**C15orf24 (ER membrane protein complex subunit 7), Homo sapiens**

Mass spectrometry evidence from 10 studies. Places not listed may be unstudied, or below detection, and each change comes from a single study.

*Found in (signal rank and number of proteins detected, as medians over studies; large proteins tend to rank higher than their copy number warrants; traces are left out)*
* neutrophils; no. 1500 of 2500 (1 study)
* coronary artery smooth muscle cells; no. 1800 of 3600 (2 studies, 1800 to 1900)
* hTERT-BJ-5ta fibroblasts; no. 1500 of 2300 (1 study)
* blood platelets; no. 2100 of 4100 (1 study)
* MAST109 cells; no. 3400 of 8700 (1 study)
* craniopharyngioma; no. 2600 of 5300 (1 study)
* KCNR cells; no. 3600 of 8700 (1 study)
* Mast97 cells; no. 3600 of 8700 (1 study)
* T2 cells; no. 2800 of 4700 (1 study)
* AML cells; no. 3400 of 5700 (1 study)
* T24 cells; no. 3900 of 5700 (1 study)